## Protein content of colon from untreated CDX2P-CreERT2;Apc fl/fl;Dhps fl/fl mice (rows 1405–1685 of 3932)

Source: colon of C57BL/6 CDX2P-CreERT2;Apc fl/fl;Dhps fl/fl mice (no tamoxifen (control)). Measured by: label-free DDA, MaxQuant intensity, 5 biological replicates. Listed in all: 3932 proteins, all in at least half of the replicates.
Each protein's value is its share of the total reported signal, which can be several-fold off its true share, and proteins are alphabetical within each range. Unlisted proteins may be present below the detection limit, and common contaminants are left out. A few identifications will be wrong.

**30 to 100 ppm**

| symbol | accession | name |
| --- | --- | --- |
| Aadac | Q99PG0 | Arylacetamide deacetylase |
| Abcf1 | Q6P542 | ATP-binding cassette sub-family F member 1 |
| Acp6 | Q8BP40 | Lysophosphatidic acid phosphatase type 6 |
| Acsl3 | Q9CZW4 | Fatty acid CoA ligase Acsl3 |
| Actbl2 | Q8BFZ3 | Beta-actin-like protein 2 |
| Afg2a | Q3UMC0 | ATPase family gene 2 protein homolog A |
| Aimp2 | Q8R010 | Aminoacyl tRNA synthase complex-interacting multifunctional protein 2 |
| Akr1b7 | P21300 | Aldo-keto reductase family 1 member B7 |
| Akr1c18/Akr1c21/Akr1c6 | Q8K023 | Aldo-keto reductase family 1 member C18 |
| Aldh4a1 | Q8CHT0 | Delta-1-pyrroline-5-carboxylate dehydrogenase, mitochondrial |
| Aldh7a1 | Q9DBF1 | Alpha-aminoadipic semialdehyde dehydrogenase |
| Ankfy1 | Q810B6 | Rabankyrin-5 |
| Anpep | P97449 | Aminopeptidase N |
| Ap3b1 | Q9Z1T1 | AP-3 complex subunit beta-1 |
| Ap3d1 | O54774 | AP-3 complex subunit delta-1 |
| Apoa4 | P06728 | Apolipoprotein A-IV |
| Apoe | P08226 | Apolipoprotein E |
| Apool | Q78IK4 | MICOS complex subunit Mic27 |
| Arl6ip5 | Q8R5J9 | PRA1 family protein 3 |
| Asph | Q8BSY0 | Aspartyl/asparaginyl beta-hydroxylase |
| Atad1 | Q9D5T0 | Outer mitochondrial transmembrane helix translocase |
| Atad3a | Q925I1 | ATPase family AAA domain-containing protein 3A |
| Atp6v1h | Q8BVE3 | V-type proton ATPase subunit H |
| B3galt5 | Q9JI67 | Beta-1,3-galactosyltransferase 5 |
| B3gnt3 | Q5JCS9 | N-acetyllactosaminide beta-1,3-N-acetylglucosaminyltransferase 3 |
| B3gnt7 | Q8K0J2 | UDP-GlcNAc:betaGal beta-1,3-N-acetylglucosaminyltransferase 7 |
| B4galt1 | P15535 | Beta-1,4-galactosyltransferase 1 |
| Baiap2l1 | Q9DBJ3 | BAR/IMD domain-containing adapter protein 2-like 1 |
| Bclaf1 | Q8K019 | Bcl-2-associated transcription factor 1 |
| Bub3 | Q9WVA3 | Mitotic checkpoint protein BUB3 |
| Cacybp | Q9CXW3 | Calcyclin-binding protein |
| Calb2 | Q08331 | Calretinin |
| Camk1d | Q8BW96 | Calcium/calmodulin-dependent protein kinase type 1D |
| Cant1 | Q8VCF1 | Soluble calcium-activated nucleotidase 1 |
| Casp8 | O89110 | Caspase-8 |
| Ccar2 | Q8VDP4 | Cell cycle and apoptosis regulator protein 2 |
| Ccdc124 | Q9D8X2 | Coiled-coil domain-containing protein 124 |
| Cd151 | O35566 | CD151 antigen |
| Cdipt | Q8VDP6 | CDP-diacylglycerol--inositol 3-phosphatidyltransferase |
| Cdv3 | Q4VAA2 | Protein CDV3 |
| Chordc1 | Q9D1P4 | Cysteine and histidine-rich domain-containing protein 1 |
| Cisd3 | B1AR13 | CDGSH iron-sulfur domain-containing protein 3, mitochondrial |
| Cltb | Q6IRU5 | Clathrin light chain B |
| Cmbl | Q8R1G2 | Carboxymethylenebutenolidase homolog |
| Col6a1 | Q04857 | Collagen alpha-1(VI) chain |
| Cops2 | P61202 | COP9 signalosome complex subunit 2 |
| Cops3 | O88543 | COP9 signalosome complex subunit 3 |
| Cops4 | O88544 | COP9 signalosome complex subunit 4 |
| Copz1 | P61924 | Coatomer subunit zeta-1 |
| Cox5b | P19536 | Cytochrome c oxidase subunit 5B, mitochondrial |
| Cp | Q61147 | Ceruloplasmin |
| Cpne1 | Q8C166 | Copine-1 |
| Cpq | Q9WVJ3 | Carboxypeptidase Q |
| Crocc | Q8CJ40 | Rootletin |
| Cryz | P47199 | Quinone oxidoreductase |
| Csad | Q9DBE0 | Cysteine sulfinic acid decarboxylase |
| Csnk1a1 | Q8BK63 | Casein kinase I isoform alpha |
| Ctnna2 | Q61301 | Catenin alpha-2 |
| Cygb | Q9CX80 | Cytoglobin |
| Cyp2s1 | Q9DBX6 | Cytochrome P450 2S1 |
| Cyp3a13 | Q64464 | Cytochrome P450 3A13 |
| Dbt | P53395 | Lipoamide acyltransferase component of branched-chain alpha-keto acid dehydrogenase complex, mitochondrial |
| Ddx39a | Q8VDW0 | ATP-dependent RNA helicase DDX39A |
| Ddx3y | Q62095 | ATP-dependent RNA helicase DDX3Y |
| Ddx6 | P54823 | Probable ATP-dependent RNA helicase DDX6 |
| Dek | Q7TNV0 | Protein DEK |
| Dhrs1 | Q99L04 | Dehydrogenase/reductase SDR family member 1 |
| Dkc1 | Q9ESX5 | H/ACA ribonucleoprotein complex subunit DKC1 |
| Dnajc3 | Q91YW3 | DnaJ homolog subfamily C member 3 |
| Dnajc8 | Q6NZB0 | DnaJ homolog subfamily C member 8 |
| Dync1li2 | Q6PDL0 | Cytoplasmic dynein 1 light intermediate chain 2 |
| Ecpas | Q6PDI5 | Proteasome adapter and scaffold protein ECM29 |
| Eif1ax | Q8BMJ3 | Eukaryotic translation initiation factor 1A, X-chromosomal |
| Eif4g2 | Q62448 | Eukaryotic translation initiation factor 4 gamma 2 |
| Emc1 | Q8C7X2 | ER membrane protein complex subunit 1 |
| Emd | O08579 | Emerin |
| Eml1 | Q05BC3 | Echinoderm microtubule-associated protein-like 1 |
| Eml4 | Q3UMY5 | Echinoderm microtubule-associated protein-like 4 |
| Epx | P49290 | Eosinophil peroxidase |
| Fabp5 | Q05816 | Fatty acid-binding protein 5 |
| Faf2 | Q3TDN2 | FAS-associated factor 2 |
| Fam234a | Q8C0Z1 | Protein FAM234A |
| Flii | Q9JJ28 | Protein flightless-1 homolog |
| Fubp1 | Q91WJ8 | Far upstream element-binding protein 1 |
| Fuca2 | Q99KR8 | Plasma alpha-L-fucosidase |
| G3bp2 | P97379 | Ras GTPase-activating protein-binding protein 2 |
| Gaa | P70699 | Lysosomal alpha-glucosidase |
| Galm | Q8K157 | Galactose mutarotase |
| Galnt7 | Q80VA0 | N-acetylgalactosaminyltransferase 7 |
| Gclm | O09172 | Glutamate--cysteine ligase regulatory subunit |
| Glb1 | P23780 | Beta-galactosidase |
| Gls | D3Z7P3 | Glutaminase kidney isoform, mitochondrial |
| Gnas | Q6R0H7 | Guanine nucleotide-binding protein G(s) subunit alpha isoforms XLas |
| Gnpnat1 | Q9JK38 | Glucosamine 6-phosphate N-acetyltransferase |
| Gorasp2 | Q99JX3 | Golgi reassembly-stacking protein 2 |
| Grb2 | Q60631 | Growth factor receptor-bound protein 2 |
| Grhpr | Q91Z53 | Glyoxylate reductase/hydroxypyruvate reductase |
| H6pd | Q8CFX1 | GDH/6PGL endoplasmic bifunctional protein |
| Hacd3 | Q8K2C9 | Very-long-chain (3R)-3-hydroxyacyl-CoA dehydratase 3 |
| Hagh | Q99KB8 | Hydroxyacylglutathione hydrolase, mitochondrial |
| Hdhd2 | Q3UGR5 | Haloacid dehalogenase-like hydrolase domain-containing protein 2 |
| Hid1 | Q8R1F6 | Protein HID1 |
| Higd1a | Q9JLR9 | HIG1 domain family member 1A, mitochondrial |
| Hint2 | Q9D0S9 | Adenosine 5'-monophosphoramidase HINT2 |
| Hmgn2 | P09602 | Non-histone chromosomal protein HMG-17 |
| Hmox2 | O70252 | Heme oxygenase 2 |
| Hnrnpll | Q921F4 | Heterogeneous nuclear ribonucleoprotein L-like |
| Hnrnpul1 | Q8VDM6 | Heterogeneous nuclear ribonucleoprotein U-like protein 1 |
| Hspg2 | Q05793 | Basement membrane-specific heparan sulfate proteoglycan core protein |
| Huwe1 | Q7TMY8 | E3 ubiquitin-protein ligase HUWE1 |
| Ifi35 | Q9D8C4 | Interferon-induced 35 kDa protein homolog |
| Ighg1 | P01868 | Ig gamma-1 chain C region secreted form |
| Igkv6-17 | P01633 | Immunoglobulin kappa chain variable 6-17 |
| Ilf2 | Q9CXY6 | Interleukin enhancer-binding factor 2 |
| Impdh2 | P24547 | Inosine-5'-monophosphate dehydrogenase 2 |
| Ist1 | Q9CX00 | IST1 homolog |
| Itgav | P43406 | Integrin alpha-V |
| Itgb6 | Q9Z0T9 | Integrin beta-6 |
| Kctd12 | Q6WVG3 | BTB/POZ domain-containing protein KCTD12 |
| Kdelr2 | Q9CQM2 | ER lumen protein-retaining receptor 2 |
| Klc4 | Q9DBS5 | Kinesin light chain 4 |
| Kpna3 | O35344 | Importin subunit alpha-4 |
| Kras/Nras | P32883 | GTPase KRas |
| Ktn1 | Q61595 | Kinectin |
| Lamc1 | P02468 | Laminin subunit gamma-1 |
| Lgals9 | O08573 | Galectin-9 |
| Lin7c | O88952 | Protein lin-7 homolog C |
| Lrpap1 | P55302 | Alpha-2-macroglobulin receptor-associated protein |
| Ltf | P08071 | Lactotransferrin |
| Lyn | P25911 | Tyrosine-protein kinase Lyn |
| Mapk14 | P47811 | Mitogen-activated protein kinase 14 |
| Mapre2 | Q8R001 | Microtubule-associated protein RP/EB family member 2 |
| Mars1 | Q68FL6 | Methionine--tRNA ligase, cytoplasmic |
| Mat2b | Q99LB6 | Methionine adenosyltransferase 2 subunit beta |
| Me1 | P06801 | NADP-dependent malic enzyme |
| Memo1 | Q91VH6 | Protein MEMO1 |
| Mesd | Q9ERE7 | LRP chaperone MESD |
| Metap1 | Q8BP48 | Methionine aminopeptidase 1 |
| Mgll | O35678 | Monoglyceride lipase |
| Mmut | P16332 | Methylmalonyl-CoA mutase, mitochondrial |
| Mogs | Q80UM7 | Mannosyl-oligosaccharide glucosidase |
| Mrps27 | Q8BK72 | Small ribosomal subunit protein mS27 |
| Mrps35 | Q8BJZ4 | Small ribosomal subunit protein mS35 |
| Mtap | Q9CQ65 | S-methyl-5'-thioadenosine phosphorylase |
| Mthfd1l | Q3V3R1 | Monofunctional C1-tetrahydrofolate synthase, mitochondrial |
| Mtnd5 | P03921 | NADH-ubiquinone oxidoreductase chain 5 |
| Mtrex | Q9CZU3 | Exosome RNA helicase MTR4 |
| Mydgf | Q9CPT4 | Myeloid-derived growth factor |
| Myh3 | P13541 | Myosin-3 |
| Myl1 | P05977 | Myosin light chain 1/3, skeletal muscle isoform |
| Myo5b | P21271 | Unconventional myosin-Vb |
| Naa15 | Q80UM3 | N-alpha-acetyltransferase 15, NatA auxiliary subunit |
| Nap1l4 | Q78ZA7 | Nucleosome assembly protein 1-like 4 |
| Nasp | Q99MD9 | Nuclear autoantigenic sperm protein |
| Ndrg3 | Q9QYF9 | Protein NDRG3 |
| Ndufb9 | Q9CQJ8 | NADH dehydrogenase [ubiquinone] 1 beta subcomplex subunit 9 |
| Ndufs7 | Q9DC70 | NADH dehydrogenase [ubiquinone] iron-sulfur protein 7, mitochondrial |
| Ndufs8 | Q8K3J1 | NADH dehydrogenase [ubiquinone] iron-sulfur protein 8, mitochondrial |
| Nedd8 | P29595 | Ubiquitin-like protein NEDD8 |
| Nipsnap1 | O55125 | Protein NipSnap homolog 1 |
| Nit1 | Q8VDK1 | Deaminated glutathione amidase |
| Nomo1 | Q6GQT9 | BOS complex subunit NOMO1 |
| Nop58 | Q6DFW4 | Nucleolar protein 58 |
| Nrdc | Q8BHG1 | Nardilysin |
| Nt5c3a | Q9D020 | Cytosolic 5'-nucleotidase 3A |
| Nucb2 | P81117 | Nucleobindin-2 |
| Nudt21 | Q9CQF3 | Cleavage and polyadenylation specificity factor subunit 5 |
| Osbp | Q3B7Z2 | Oxysterol-binding protein 1 |
| Ostc | Q78XF5 | Oligosaccharyltransferase complex subunit OSTC |
| Oxsr1 | Q6P9R2 | Serine/threonine-protein kinase OSR1 |
| P01638 | P01638 | Ig kappa chain V-V region L6 |
| P01843 | P01843 | Ig lambda-1 chain C region |
| Pabpn1 | Q8CCS6 | Polyadenylate-binding protein 2 |
| Pcyox1 | Q9CQF9 | Prenylcysteine oxidase 1 |
| Pdcd10 | Q8VE70 | Programmed cell death protein 10 |
| Pdcd4 | Q61823 | Programmed cell death protein 4 |
| Pds5a | Q6A026 | Sister chromatid cohesion protein PDS5 homolog A |
| Pgrmc1 | O55022 | Membrane-associated progesterone receptor component 1 |
| Phgdh | Q61753 | D-3-phosphoglycerate dehydrogenase |
| Phpt1 | Q9DAK9 | 14 kDa phosphohistidine phosphatase |
| Pitpnb | P53811 | Phosphatidylinositol transfer protein beta isoform |
| Pitrm1 | Q8K411 | Presequence protease, mitochondrial |
| Pkp3 | Q9QY23 | Plakophilin-3 |
| Plcd1 | Q8R3B1 | 1-phosphatidylinositol 4,5-bisphosphate phosphodiesterase delta-1 |
| Plin4 | O88492 | Perilipin-4 |
| Plpbp | Q9Z2Y8 | Pyridoxal phosphate homeostasis protein |
| Pmpca | Q9DC61 | Mitochondrial-processing peptidase subunit alpha |
| Pof1b | Q8K4L4 | Protein POF1B |
| Pon3 | Q62087 | Serum paraoxonase/lactonase 3 |
| Ppl | Q9R269 | Periplakin |
| Ppp1r12b | Q8BG95 | Protein phosphatase 1 regulatory subunit 12B |
| Ppp6c | Q9CQR6 | Serine/threonine-protein phosphatase 6 catalytic subunit |
| Ppp6r3 | Q922D4 | Serine/threonine-protein phosphatase 6 regulatory subunit 3 |
| Ppt1 | O88531 | Palmitoyl-protein thioesterase 1 |
| Prmt1 | Q9JIF0 | Protein arginine N-methyltransferase 1 |
| Prpsap1 | Q9D0M1 | Phosphoribosyl pyrophosphate synthase-associated protein 1 |
| Prrc1 | Q3UPH1 | Protein PRRC1 |
| Psmb5 | O55234 | Proteasome subunit beta type-5 |
| Psmb7 | P70195 | Proteasome subunit beta type-7 |
| Ptbp3 | Q8BHD7 | Polypyrimidine tract-binding protein 3 |
| Ptgr2 | Q8VDQ1 | Prostaglandin reductase 2 |
| Ptgr3 | Q8BGC4 | Prostaglandin reductase-3 |
| Ptp4a2 | O70274 | Protein tyrosine phosphatase type IVA 2 |
| Ralb | Q9JIW9 | Ras-related protein Ral-B |
| Ranbp2 | Q9ERU9 | E3 SUMO-protein ligase RanBP2 |
| Rbm25 | B2RY56 | RNA-binding protein 25 |
| Rbm8a | Q9CWZ3 | RNA-binding protein 8A |
| Rcc1 | Q8VE37 | Regulator of chromosome condensation |
| Rdx | P26043 | Radixin |
| Rer1 | Q9CQU3 | Protein RER1 |
| Rexo2 | Q9D8S4 | Oligoribonuclease, mitochondrial |
| Rfk | Q8CFV9 | Riboflavin kinase |
| Rhog | P84096 | Rho-related GTP-binding protein RhoG |
| Rnaset2b/Rnaset2a | C0HKG6 | Ribonuclease T2-B |
| Rock2 | P70336 | Rho-associated protein kinase 2 |
| Rpl22l1 | Q9D7S7 | Ribosomal protein eL22-like 1 |
| Rps27l | Q6ZWY3 | Small ribosomal subunit protein eS27-like |
| Rsl1d1 | Q8BVY0 | Ribosomal L1 domain-containing protein 1 |
| Rtn1 | Q8K0T0 | Reticulon-1 |
| Ruvbl1 | P60122 | RuvB-like 1 |
| S100a4 | P07091 | Protein S100-A4 |
| Sar1a | P36536 | Small COPII coat GTPase SAR1A |
| Sarnp | Q9D1J3 | SAP domain-containing ribonucleoprotein |
| Scfd1 | Q8BRF7 | Sec1 family domain-containing protein 1 |
| Sdf2l1 | Q9ESP1 | Stromal cell-derived factor 2-like protein 1 |
| Sdhd | Q9CXV1 | Succinate dehydrogenase [ubiquinone] cytochrome b small subunit, mitochondrial |
| Sf3a2 | Q62203 | Splicing factor 3A subunit 2 |
| Sfxn1 | Q99JR1 | Sideroflexin-1 |
| Sh3bgrl2 | Q8BG73 | SH3 domain-binding glutamic acid-rich-like protein 2 |
| Slc25a35 | Q5SWT3 | Solute carrier family 25 member 35 |
| Slc3a2 | P10852 | Amino acid transporter heavy chain SLC3A2 |
| Slc4a4 | O88343 | Electrogenic sodium bicarbonate cotransporter 1 |
| Slc4a7 | Q8BTY2 | Sodium bicarbonate cotransporter 3 |
| Smarca5 | Q91ZW3 | SWI/SNF-related matrix-associated actin-dependent regulator of chromatin subfamily A member 5 |
| Smc1a | Q9CU62 | Structural maintenance of chromosomes protein 1A |
| Sncg | Q9Z0F7 | Gamma-synuclein |
| Snrnp40 | Q6PE01 | U5 small nuclear ribonucleoprotein 40 kDa protein |
| Snrpa | Q62189 | U1 small nuclear ribonucleoprotein A |
| Snrpa1 | P57784 | U2 small nuclear ribonucleoprotein A' |
| Snu13 | Q9D0T1 | NHP2-like protein 1 |
| Snx12 | O70493 | Sorting nexin-12 |
| Spcs1 | Q9D958 | Signal peptidase complex subunit 1 |
| Srp68 | Q8BMA6 | Signal recognition particle subunit SRP68 |
| Srprb | P47758 | Signal recognition particle receptor subunit beta |
| Srrm1 | Q52KI8 | Serine/arginine repetitive matrix protein 1 |
| Srsf4 | Q8VE97 | Serine/arginine-rich splicing factor 4 |
| Ssr3 | Q9DCF9 | Translocon-associated protein subunit gamma |
| Stk24/Stk26 | Q99KH8 | Serine/threonine-protein kinase 24 |
| Stom | P54116 | Stomatin |
| Sugt1 | Q9CX34 | Protein SGT1 homolog |
| Surf4 | Q64310 | Surfeit locus protein 4 |
| Tbrg4 | Q91YM4 | FAST kinase domain-containing protein 4 |
| Tgfbi | P82198 | Transforming growth factor-beta-induced protein ig-h3 |
| Tjp1 | P39447 | Tight junction protein 1 |
| Tmed4 | Q8R1V4 | Transmembrane emp24 domain-containing protein 4 |
| Tmem14c | Q9CQN6 | Transmembrane protein 14C |
| Tmem43 | Q9DBS1 | Transmembrane protein 43 |
| Tmx1 | Q8VBT0 | Thioredoxin-related transmembrane protein 1 |
| Tnni2 | P13412 | Troponin I, fast skeletal muscle |
| Tnpo1 | Q8BFY9 | Transportin-1 |
| Top1 | Q04750 | DNA topoisomerase 1 |
| Top2b | Q64511 | DNA topoisomerase 2-beta |
| Tsfm | Q9CZR8 | Elongation factor Ts, mitochondrial |
| Ttll12 | Q3UDE2 | Tubulin--tyrosine ligase-like protein 12 |
| Twf2 | Q9Z0P5 | Twinfilin-2 |
| Txndc12 | Q9CQU0 | Thioredoxin domain-containing protein 12 |
| Uba2 | Q9Z1F9 | SUMO-activating enzyme subunit 2 |
| Ubap2l | Q80X50 | Ubiquitin-associated protein 2-like |
| Ube2k | P61087 | Ubiquitin-conjugating enzyme E2 K |
| Ubqln1 | Q8R317 | Ubiquilin-1 |
| Ubtf | P25976 | Nucleolar transcription factor 1 |
| Ufc1 | Q9CR09 | Ubiquitin-fold modifier-conjugating enzyme 1 |
| Ufm1 | P61961 | Ubiquitin-fold modifier 1 |
| Usp9x | P70398 | Ubiquitin carboxyl-terminal hydrolase 9X |
| Vamp3/Vamp2 | P63024 | Vesicle-associated membrane protein 3 |
| Vapb | Q9QY76 | Vesicle-associated membrane protein-associated protein B |
| Vps26a | P40336 | Vacuolar protein sorting-associated protein 26A |
| Vwa8 | Q8CC88 | von Willebrand factor A domain-containing protein 8 |
| Ybx3 | Q9JKB3 | Y-box-binding protein 3 |
| Yme1l1 | O88967 | ATP-dependent zinc metalloprotease YME1L1 |
| Zmpste24 | Q80W54 | CAAX prenyl protease 1 homolog |